# Cecal metabolites in conventionally colonized versus germ-free Swiss Webster mice

Cecal contents from adult male Swiss Webster mice carrying a conventional gut microbiota were compared with those from germ-free mice of the same strain. Germ-free mice have no microbes, so compounds made or consumed by gut bacteria can differ between the groups. Metabolites were measured by reversed-phase LC-MS in positive mode and identified by matching retention time and mass to authentic standards, so names joined by 'or' are unresolved isomers.

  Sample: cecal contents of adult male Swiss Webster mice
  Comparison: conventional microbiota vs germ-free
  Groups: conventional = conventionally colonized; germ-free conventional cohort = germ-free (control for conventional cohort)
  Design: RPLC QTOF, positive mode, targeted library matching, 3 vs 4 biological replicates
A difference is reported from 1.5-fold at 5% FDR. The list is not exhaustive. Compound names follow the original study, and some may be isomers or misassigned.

Of 135 compounds tested, 49 were higher and 45 lower in “conventional” than in “germ-free conventional cohort”.

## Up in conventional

| name | factor |
| --- | --- |
| Elaidic acid or Oleic acid or Petroselinic acid | 9500x |
| 2-(4-Hydroxyphenyl)propionic acid | 370x |
| Inosine | 220x |
| 3-Hydroxyglutaric acid | 120x |
| Lumichrome | 77x |
| Erythritol or Threitol | 70x |
| Aminobutyric acid | 64x |
| Hypoxanthine | 44x |
| 2-Oxindole | 42x |
| Riboflavin | 40x |
| Epinephrine or Normetanephrine | 36x |
| N-Acetylaspartic acid | 35x |
| N-Acetylasparagine | 35x |
| Nicotinic acid or Picolinic acid | 31x |
| N-Acetylglutamic acid | 26x |
| Succinic acid | 21x |
| 4-Hydroxyphenylacetic acid | 19x |
| Quinaldic acid | 18x |
| Deoxycarnitine | 17x |
| Indolepropionic acid | 17x |
| Citrulline | 15x |
| dAMP | 14x |
| 1,3-Diaminopropane | 14x |
| p-Anisaldehyde | 14x |
| Pantothenic acid | 13x |
| 1-Methylhydantoin | 13x |
| 3-Phenylpropionylglycine | 9.2x |
| 6-Hydroxynicotinic acid | 8.3x |
| Putrescine | 5x |
| Deoxyuridine | 5x |
| Pyridoxine | 3.6x |
| CAR 3:0 | 3.5x |
| Indolelactic acid | 3.4x |
| Tyramine | 3.3x |
| Aspartic acid | 3.1x |
| Spermidine | 3x |
| Glutamic acid or N-Methyl-aspartic acid | 3x |
| N-Acetylhexosamine | 2.9x |
| N-Acetyltyrosine | 2.7x |
| 4-Pyridoxic acid | 2.4x |
| Ferulic acid | 2.3x |
| Taurine | 2.3x |
| Alanine or Beta-Alanine or Sarcosine | 2x |
| 1,5,6,7-Tetrahydro-4H-indol-4-one | 2x |
| 4-Hydroxybenzaldehyde | 1.9x |
| 4-Acetamidobutanoic acid | 1.9x |
| Bicine | 1.7x |

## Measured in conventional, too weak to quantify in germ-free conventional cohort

| metabolite | replicates detected |
| --- | --- |
| Phenolsulfonic acid | 3/3 |
| N-Acetylmuramic acid | 3/3 |

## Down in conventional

| metabolite | factor |
| --- | --- |
| Allantoin | 910x |
| Disaccharide | 810x |
| 2-Aminoadipic acid | 240x |
| 1,6-Anhydroglucose | 230x |
| O-Acetylserine | 88x |
| Methylnicotinic acid | 76x |
| Maltotriose or Raffinose | 50x |
| Creatinine | 46x |
| Phenylpropiolic acid | 44x |
| Acetylcarnitine | 32x |
| N-Acetylglutamine | 21x |
| N-Acetyllysine | 19x |
| Galactitol or Mannitol | 11x |
| Gluconolactone or Gulonic acid gamma-lactone | 11x |
| 3-Hydroxypropionic acid | 11x |
| 1-Methylnicotinamide | 8.9x |
| Guanosine | 8.4x |
| Cinnamoylglycine | 6.1x |
| Rhamnose or Fucose | 5.3x |
| Cystine | 3.8x |
| Homocitrulline | 3.8x |
| Proline | 3.8x |
| Urocanic acid | 3.7x |
| Hexose | 3.6x |
| Glycerophosphocholine | 3.5x |
| Histidine | 3.4x |
| 4-Guanidinobutanoic acid | 3.4x |
| Arabitol or Xylitol | 3.2x |
| Asparagine | 3.2x |
| N-Acetylneuraminic acid | 3x |
| Azelaic acid | 2.7x |
| Glutamine | 2.7x |
| N-Acetylmethionine | 2.6x |
| Hexose phosphate | 2.6x |
| Hexosamine | 2.5x |
| Creatine | 2.4x |
| Dopamine | 2.3x |
| 4-Chlorophenylalanine | 2x |
| N6,N6,N6-Trimethyllysine | 2x |
| Carnitine | 2x |
| Tryptophan | 1.9x |
| Indolepyruvic acid | 1.9x |
| Serine | 1.8x |
| Choline | 1.8x |
| Isovalerylglycine | 1.6x |

Products of bacterial metabolism, including inosine, hypoxanthine, succinic acid, 4-hydroxyphenylacetic acid and indolepropionic acid, are higher with a microbiota. Allantoin, disaccharides, 1,6-anhydroglucose and maltotriose or raffinose drop by orders of magnitude, consistent with microbial breakdown of dietary carbohydrates and nitrogen compounds that accumulate in the germ-free cecum. Folds this large can arise when a compound is near the detection limit on one side.